== Staphylococcus aureus SAOUHSC_01193, Uncharacterized protein SAOUHSC_01193 ==

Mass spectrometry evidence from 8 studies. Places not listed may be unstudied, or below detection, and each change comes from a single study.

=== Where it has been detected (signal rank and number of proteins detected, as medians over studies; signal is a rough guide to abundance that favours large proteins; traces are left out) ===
- cultured cells | no. 200 of 1500 (8 studies, middle half 140 to 250)

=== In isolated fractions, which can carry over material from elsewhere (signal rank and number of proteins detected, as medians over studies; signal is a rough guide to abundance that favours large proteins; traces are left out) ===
- cultured cells, cell surface | no. 140 of 750 (1 study)
- cultured cells, culture medium | no. 200 of 800 (1 study)

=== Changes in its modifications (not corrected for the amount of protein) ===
- S269 phosphorylation (Q2FZ58): acidic pH 5.5 vs pH 7.4, wild type, in Staphylococcus aureus NCTC 8325 cells: 1.9-fold higher (n=4)
- S358 phosphorylation (Q2FZ58): stp deletion vs wild type, in Staphylococcus aureus cultures exposed to acidic DMEM: 1.7-fold lower (n=4)